**NCU09222 – Uncharacterized protein, Neurospora crassa**

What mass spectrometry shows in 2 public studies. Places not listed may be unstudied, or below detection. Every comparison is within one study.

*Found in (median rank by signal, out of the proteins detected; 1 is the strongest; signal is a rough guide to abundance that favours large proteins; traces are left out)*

cultured cells  no. 2100 of 3600 (1 study)
conidia  no. 2400 of 3600 (1 study)
mycelium  no. 2500 of 3600 (1 study)